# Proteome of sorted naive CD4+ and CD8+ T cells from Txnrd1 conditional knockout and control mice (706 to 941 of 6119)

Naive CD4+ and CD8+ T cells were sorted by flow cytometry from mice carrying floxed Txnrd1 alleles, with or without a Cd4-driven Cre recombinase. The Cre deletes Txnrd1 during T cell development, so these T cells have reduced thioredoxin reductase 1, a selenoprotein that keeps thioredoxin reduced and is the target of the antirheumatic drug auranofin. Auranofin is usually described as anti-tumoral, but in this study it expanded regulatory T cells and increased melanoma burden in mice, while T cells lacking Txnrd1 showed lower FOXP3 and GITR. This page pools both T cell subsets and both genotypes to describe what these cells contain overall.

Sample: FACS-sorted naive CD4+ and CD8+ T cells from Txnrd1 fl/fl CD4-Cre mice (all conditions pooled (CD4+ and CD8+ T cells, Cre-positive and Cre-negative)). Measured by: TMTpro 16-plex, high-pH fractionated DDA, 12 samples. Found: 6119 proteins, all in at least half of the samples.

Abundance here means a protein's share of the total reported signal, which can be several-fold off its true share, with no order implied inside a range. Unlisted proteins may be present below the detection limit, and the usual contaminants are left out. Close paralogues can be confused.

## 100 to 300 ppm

| gene | protein id | description |
| --- | --- | --- |
| Aars1 | Q8BGQ7 | Alanine--tRNA ligase, cytoplasmic |
| Acadm | P45952 | Medium-chain specific acyl-CoA dehydrogenase, mitochondrial |
| Acot7 | Q91V12 | Cytosolic acyl coenzyme A thioester hydrolase |
| Acsf2 | Q8VCW8 | Medium-chain acyl-CoA ligase ACSF2, mitochondrial |
| Acsl5 | Q8JZR0 | Long-chain-fatty-acid--CoA ligase 5 |
| Adh5 | P28474 | Alcohol dehydrogenase class-3 |
| Adk | P55264 | Adenosine kinase |
| Adnp | Q9Z103 | Activity-dependent neuroprotector homeobox protein |
| Adss2 | P46664 | Adenylosuccinate synthetase isozyme 2 |
| Afg3l2 | Q8JZQ2 | Mitochondrial inner membrane m-AAA protease component AFG3L2 |
| Aifm1 | Q9Z0X1 | Apoptosis-inducing factor 1, mitochondrial |
| Aimp2 | Q8R010 | Aminoacyl tRNA synthase complex-interacting multifunctional protein 2 |
| Akap13 | E9Q394 | A-kinase anchor protein 13 |
| Aldh1b1 | Q9CZS1 | Aldehyde dehydrogenase X, mitochondrial |
| Anp32b | Q9EST5 | Acidic leucine-rich nuclear phosphoprotein 32 family member B |
| Ap2a1 | P17426 | AP-2 complex subunit alpha-1 |
| Apeh | Q8R146 | Acylamino-acid-releasing enzyme |
| Apex1 | P28352 | DNA repair nuclease/redox regulator APEX1 |
| Arcn1 | Q5XJY5 | Coatomer subunit delta |
| Arf1 | P84078 | ADP-ribosylation factor 1 |
| Asl | Q91YI0 | Argininosuccinate lyase |
| Atad2 | Q8CDM1 | ATPase family AAA domain-containing protein 2 |
| Atl3 | Q91YH5 | Atlastin-3 |
| Atp2a3 | Q64518 | Sarcoplasmic/endoplasmic reticulum calcium ATPase 3 |
| Atp5pb | Q9CQQ7 | ATP synthase peripheral stalk subunit b, mitochondrial |
| Atxn2l | Q7TQH0 | Ataxin-2-like protein |
| Bub3 | Q9WVA3 | Mitotic checkpoint protein BUB3 |
| Cactin | Q9CS00 | Splicing factor Cactin |
| Cbx3 | P23198 | Chromobox protein homolog 3 |
| Cdc73 | Q8JZM7 | Parafibromin |
| Celf2 | A0A0R4J2B0 | CUGBP, Elav-like family member 2 |
| Champ1 | Q8K327 | Chromosome alignment-maintaining phosphoprotein 1 |
| Cndp2 | Q9D1A2 | Cytosolic non-specific dipeptidase |
| Copb1 | Q9JIF7 | Coatomer subunit beta |
| Cops2 | P61202 | COP9 signalosome complex subunit 2 |
| Cops4 | O88544 | COP9 signalosome complex subunit 4 |
| Cox6c | Q9CPQ1 | Cytochrome c oxidase subunit 6C |
| Cpsf2 | O35218 | Cleavage and polyadenylation specificity factor subunit 2 |
| Cpt1a | P97742 | Carnitine O-palmitoyltransferase 1, liver isoform |
| Cstf2 | Q8BIQ5 | Cleavage stimulation factor subunit 2 |
| Dcps | Q9DAR7 | m7GpppX diphosphatase |
| Dhrs4 | Q99LB2 | Dehydrogenase/reductase SDR family member 4 |
| Dlat | Q8BMF4 | Dihydrolipoyllysine-residue acetyltransferase component of pyruvate dehydrogenase complex, mitochondrial |
| Dlst | Q9D2G2 | Dihydrolipoyllysine-residue succinyltransferase component of 2-oxoglutarate dehydrogenase complex, mitochondrial |
| Dnajc13 | G3X922 | DnaJ heat shock protein family (Hsp40) member C13 |
| Dnm1l | Q8K1M6 | Dynamin-1-like protein |
| Dock10 | Q8BZN6 | Dedicator of cytokinesis protein 10 |
| Dut | Q9CQ43 | Deoxyuridine 5'-triphosphate nucleotidohydrolase |
| Dync1li1 | Q8R1Q8 | Cytoplasmic dynein 1 light intermediate chain 1 |
| Edc4 | Q3UJB9 | Enhancer of mRNA-decapping protein 4 |
| Eif2s1 | Q6ZWX6 | Eukaryotic translation initiation factor 2 subunit 1 |
| Eif2s2 | Q99L45 | Eukaryotic translation initiation factor 2 subunit 2 |
| Eif3e | P60229 | Eukaryotic translation initiation factor 3 subunit E |
| Eif3k | Q9DBZ5 | Eukaryotic translation initiation factor 3 subunit K |
| Eif4g2 | Q62448 | Eukaryotic translation initiation factor 4 gamma 2 |
| Eif5b | Q05D44 | Eukaryotic translation initiation factor 5B |
| Esyt2 | Q3TZZ7 | Extended synaptotagmin-2 |
| Etfa | Q99LC5 | Electron transfer flavoprotein subunit alpha, mitochondrial |
| Exosc10 | P56960 | Exosome complex component 10 |
| Flnb | Q80X90 | Filamin-B |
| Fubp3 | A2AJ72 | Far upstream element (FUSE) binding protein 3 |
| Fyb1 | O35601 | FYN-binding protein 1 |
| G6pdx | Q00612 | Glucose-6-phosphate 1-dehydrogenase X |
| Gbp9 | Q8BTS3 | Guanylate-binding protein 9 |
| Gfm1 | Q8K0D5 | Elongation factor G, mitochondrial |
| Git2 | E9PVA6 | GIT ArfGAP 2 |
| Glyr1 | Q922P9 | Cytokine-like nuclear factor N-PAC |
| Gm20425 | E9Q035 |  |
| Gm6793 | B2RXM2 | Heterogeneous nuclear ribonucleoprotein A3 |
| Gnl3 | Q8CI11 | Guanine nucleotide-binding protein-like 3 |
| Grap2 | O89100 | GRB2-related adaptor protein 2 |
| Gtf2i | Q9ESZ8 | General transcription factor II-I |
| Hells | Q60848 | Lymphocyte-specific helicase |
| Hmgn2 | P09602 | Non-histone chromosomal protein HMG-17 |
| Hmox2 | O70252 | Heme oxygenase 2 |
| Hprt1 | P00493 | Hypoxanthine-guanine phosphoribosyltransferase |
| Hsd17b10 | O08756 | 3-hydroxyacyl-CoA dehydrogenase type-2 |
| Hsd17b12 | O70503 | Very-long-chain 3-oxoacyl-CoA reductase |
| Hsdl1 | Q8BTX9 | Inactive hydroxysteroid dehydrogenase-like protein 1 |
| Huwe1 | Q7TMY8 | E3 ubiquitin-protein ligase HUWE1 |
| Idh3g | P70404 | Isocitrate dehydrogenase [NAD] subunit gamma 1, mitochondrial |
| Ikzf1 | Q03267 | DNA-binding protein Ikaros |
| Ilf2 | Q9CXY6 | Interleukin enhancer-binding factor 2 |
| Impa1 | O55023 | Inositol monophosphatase 1 |
| Iqgap2 | Q3UQ44 | Ras GTPase-activating-like protein IQGAP2 |
| Kdm1a | Q6ZQ88 | Lysine-specific histone demethylase 1A |
| Kif11 | Q6P9P6 | Kinesin-like protein KIF11 |
| Kif15 | Q6P9L6 | Kinesin-like protein KIF15 |
| Kif4 | P33174 | Chromosome-associated kinesin KIF4 |
| Lars1 | Q8BMJ2 | Leucine--tRNA ligase, cytoplasmic |
| Letm1 | Q9Z2I0 | Mitochondrial proton/calcium exchanger protein |
| Lgals9 | O08573 | Galectin-9 |
| Lrrc47 | Q505F5 | Leucine-rich repeat-containing protein 47 |
| Mad1l1 | Q9WTX8 | Mitotic spindle assembly checkpoint protein MAD1 |
| Mad2l1 | Q9Z1B5 | Mitotic spindle assembly checkpoint protein MAD2A |
| Mbnl1/Mbnl2 | Q9JKP5 | Muscleblind-like protein 1 |
| Mdn1 | J3QMC5 | Midasin |
| Mecp2 | Q9Z2D6 | Methyl-CpG-binding protein 2 |
| Metap2 | O08663 | Methionine aminopeptidase 2 |
| Mical1 | Q8VDP3 | [F-actin]-monooxygenase MICAL1 |
| Mogs | Q80UM7 | Mannosyl-oligosaccharide glucosidase |
| Mphosph10 | Q810V0 | U3 small nucleolar ribonucleoprotein protein MPP10 |
| Myo18a | Q9JMH9 | Unconventional myosin-XVIIIa |
| Napa | Q9DB05 | Alpha-soluble NSF attachment protein |
| Ndufb5 | Q9CQH3 | NADH dehydrogenase [ubiquinone] 1 beta subcomplex subunit 5, mitochondrial |
| Ndufs6 | P52503 | NADH dehydrogenase [ubiquinone] iron-sulfur protein 6, mitochondrial |
| Nherf1 | P70441 | Na(+)/H(+) exchange regulatory cofactor NHE-RF1 |
| Nop2 | Q922K7 | 28S rRNA (cytosine-C(5))-methyltransferase |
| Nsfl1c | Q9CZ44 | NSFL1 cofactor p47 |
| Nup188 | Q6ZQH8 | Nucleoporin NUP188 |
| Nup214 | Q80U93 | Nuclear pore complex protein Nup214 |
| Nup50 | Q9JIH2 | Nuclear pore complex protein Nup50 |
| Nutf2 | P61971 | Nuclear transport factor 2 |
| Oat | P29758 | Ornithine aminotransferase, mitochondrial |
| Ogt | Q8CGY8 | UDP-N-acetylglucosamine--peptide N-acetylglucosaminyltransferase 110 kDa subunit |
| Ola1 | Q9CZ30 | Obg-like ATPase 1 |
| Opa1 | P58281 | Dynamin-like GTPase OPA1, mitochondrial |
| Oxct1 | Q9D0K2 | Succinyl-CoA:3-ketoacid coenzyme A transferase 1, mitochondrial |
| Pafah1b1 | P63005 | Platelet-activating factor acetylhydrolase IB subunit beta |
| Paics | Q9DCL9 | Bifunctional phosphoribosylaminoimidazole carboxylase/phosphoribosylaminoimidazole succinocarboxamide synthetase |
| Pak2 | Q8CIN4 | Serine/threonine-protein kinase PAK 2 |
| Pdhb | Q9D051 | Pyruvate dehydrogenase E1 component subunit beta, mitochondrial |
| Pgd | Q9DCD0 | 6-phosphogluconate dehydrogenase, decarboxylating |
| Pgm2 | Q7TSV4 | Phosphopentomutase |
| Phb1 | P67778 | Prohibitin 1 |
| Phf2 | Q9WTU0 | Lysine-specific demethylase PHF2 |
| Plrg1 | Q922V4 | Pleiotropic regulator 1 |
| Pola1 | P33609 | DNA polymerase alpha catalytic subunit |
| Poldip3 | Q8BG81 | Polymerase delta-interacting protein 3 |
| Ppat | Q8CIH9 | Amidophosphoribosyltransferase |
| Ppif | Q99KR7 | Peptidyl-prolyl cis-trans isomerase F, mitochondrial |
| Ppil1 | Q9D0W5 | Peptidyl-prolyl cis-trans isomerase-like 1 |
| Ppm1g | Q61074 | Protein phosphatase 1G |
| Prkca | P20444 | Protein kinase C alpha type |
| Prmt1 | Q9JIF0 | Protein arginine N-methyltransferase 1 |
| Prpf31 | Q8CCF0 | U4/U6 small nuclear ribonucleoprotein Prp31 |
| Psat1 | Q99K85 | Phosphoserine aminotransferase |
| Psma1 | Q9R1P4 | Proteasome subunit alpha type-1 |
| Psma3 | O70435 | Proteasome subunit alpha type-3 |
| Psma7 | Q9Z2U0 | Proteasome subunit alpha type-7 |
| Psmc3 | O88685 | 26S proteasome regulatory subunit 6A |
| Psmc4 | P54775 | 26S proteasome regulatory subunit 6B |
| Psmc6 | P62334 | 26S proteasome regulatory subunit 10B |
| Psmd11 | Q8BG32 | 26S proteasome non-ATPase regulatory subunit 11 |
| Psmd12 | Q9D8W5 | 26S proteasome non-ATPase regulatory subunit 12 |
| Psmd13 | Q9WVJ2 | 26S proteasome non-ATPase regulatory subunit 13 |
| Rab2a | P53994 | Ras-related protein Rab-2A |
| Rab6b | P61294 | Ras-related protein Rab-6B |
| Ranbp1 | P34022 | Ran-specific GTPase-activating protein |
| Rap1b | Q99JI6 | Ras-related protein Rap-1b |
| Rasal3 | Q8C2K5 | RAS protein activator like-3 |
| Rbm15 | Q0VBL3 | RNA-binding protein 15 |
| Rbm25 | B2RY56 | RNA-binding protein 25 |
| Rbm3 | O89086 | RNA-binding protein 3 |
| Rcc1 | Q8VE37 | Regulator of chromosome condensation |
| Rdx | P26043 | Radixin |
| Rfc3 | Q8R323 | Replication factor C subunit 3 |
| Rhoa/Rhoc | Q9QUI0 | Transforming protein RhoA |
| Rif1 | Q6PR54 | Telomere-associated protein RIF1 |
| Rnh1 | Q91VI7 | Ribonuclease inhibitor |
| Rpl13 | P47963 | Large ribosomal subunit protein eL13 |
| Rpl15 | Q9CZM2 | Large ribosomal subunit protein eL15 |
| Rpl18 | P35980 | Large ribosomal subunit protein eL18 |
| Rpl21 | O09167 | Large ribosomal subunit protein eL21 |
| Rpl31 | P62900 | Large ribosomal subunit protein eL31 |
| Rpl37a | P61514 | Large ribosomal subunit protein eL43 |
| Rpl38 | Q9JJI8 | Large ribosomal subunit protein eL38 |
| Rps14 | P62264 | Small ribosomal subunit protein uS11 |
| Rps26 | P62855 | Small ribosomal subunit protein eS26 |
| Rrp9 | Q91WM3 | U3 small nucleolar RNA-interacting protein 2 |
| Ruvbl1 | P60122 | RuvB-like 1 |
| S100a6 | P14069 | Protein S100-A6 |
| Sacm1l | Q9EP69 | Phosphatidylinositol-3-phosphatase SAC1 |
| Sacs | Q9JLC8 | Sacsin |
| Sae1 | Q9R1T2 | SUMO-activating enzyme subunit 1 |
| Samm50 | Q8BGH2 | Sorting and assembly machinery component 50 homolog |
| Sarnp | Q9D1J3 | SAP domain-containing ribonucleoprotein |
| Sars1 | P26638 | Serine--tRNA ligase, cytoplasmic |
| Sart1 | Q9Z315 | U4/U6.U5 tri-snRNP-associated protein 1 |
| Scin | Q60604 | Scinderin |
| Sec63 | Q8VHE0 | Translocation protein SEC63 homolog |
| Septin1 | P42209 | Septin-1 |
| Serpinb1a | Q9D154 | Leukocyte elastase inhibitor A |
| Sf3b5 | Q923D4 | Splicing factor 3B subunit 5 |
| Sgpl1 | Q8R0X7 | Sphingosine-1-phosphate lyase 1 |
| Slc25a11 | Q9CR62 | Mitochondrial 2-oxoglutarate/malate carrier protein |
| Slc3a2 | P10852 | Amino acid transporter heavy chain SLC3A2 |
| Smu1 | Q3UKJ7 | WD40 repeat-containing protein SMU1 |
| Snrpd2 | P62317 | Small nuclear ribonucleoprotein Sm D2 |
| Snu13 | Q9D0T1 | NHP2-like protein 1 |
| Spcs2 | Q9CYN2 | Signal peptidase complex subunit 2 |
| Spcs3 | Q6ZWQ7 | Signal peptidase complex subunit 3 |
| Srsf2 | Q62093 | Serine/arginine-rich splicing factor 2 |
| Srsf5 | O35326 | Serine/arginine-rich splicing factor 5 |
| Stk24 | Q99KH8 | Serine/threonine-protein kinase 24 |
| Strap | Q9Z1Z2 | Serine-threonine kinase receptor-associated protein |
| Strn | O55106 | Striatin |
| Sucla2 | Q9Z2I9 | Succinate--CoA ligase [ADP-forming] subunit beta, mitochondrial |
| Suz12 | Q80U70 | Polycomb protein Suz12 |
| Tars1 | Q9D0R2 | Threonine--tRNA ligase 1, cytoplasmic |
| Tbca | P48428 | Tubulin-specific chaperone A |
| Tes | P47226 | Testin |
| Thop1 | Q8C1A5 | Thimet oligopeptidase |
| Tm9sf3 | Q9ET30 | Transmembrane 9 superfamily member 3 |
| Tmed10 | Q9D1D4 | Transmembrane emp24 domain-containing protein 10 |
| Tmed2 | Q9R0Q3 | Transmembrane emp24 domain-containing protein 2 |
| Tmx3 | Q8BXZ1 | Protein disulfide-isomerase TMX3 |
| Tnpo1 | Q8BFY9 | Transportin-1 |
| Tpt1 | P63028 | Translationally-controlled tumor protein |
| Trip12 | G5E870 | E3 ubiquitin-protein ligase TRIP12 |
| Ttll12 | Q3UDE2 | Tubulin--tyrosine ligase-like protein 12 |
| Ttn | A2ASS6 | Titin |
| Twf2 | Q9Z0P5 | Twinfilin-2 |
| Txn | P10639 | Thioredoxin |
| U2surp | Q6NV83 | U2 snRNP-associated SURP motif-containing protein |
| Uba6 | Q8C7R4 | Ubiquitin-like modifier-activating enzyme 6 |
| Ubap2l | Q80X50 | Ubiquitin-associated protein 2-like |
| Ube2i | P63280 | SUMO-conjugating enzyme UBC9 |
| Ube2m | P61082 | NEDD8-conjugating enzyme Ubc12 |
| Ubr4 | A2AN08 | E3 ubiquitin-protein ligase UBR4 |
| Uqcrfs1 | Q9CR68 | Cytochrome b-c1 complex subunit Rieske, mitochondrial |
| Utp15 | Q8C7V3 | U3 small nucleolar RNA-associated protein 15 homolog |
| Utp20 | Q5XG71 | Small subunit processome component 20 homolog |
| Utp6 | Q8VCY6 | U3 small nucleolar RNA-associated protein 6 homolog |
| Vdac3 | Q60931 | Non-selective voltage-gated ion channel VDAC3 |
| Vps4b | P46467 | Vacuolar protein sorting-associated protein 4B |
| Wapl | Q65Z40 | Wings apart-like protein homolog |
| Was | P70315 | Actin nucleation-promoting factor WAS |
| Wdr3 | Q8BHB4 | WD repeat-containing protein 3 |
| Wdr33 | Q8K4P0 | pre-mRNA 3' end processing protein WDR33 |
| Wdr43 | Q6ZQL4 | WD repeat-containing protein 43 |
| Xab2 | Q9DCD2 | Pre-mRNA-splicing factor SYF1 |
| Ylpm1 | Q9R0I7 | YLP motif-containing protein 1 |
| Ywhag | P61982 | 14-3-3 protein gamma |
| Zc3h15 | Q3TIV5 | Zinc finger CCCH domain-containing protein 15 |
| Znf638 | Q61464 | Zinc finger protein 638 |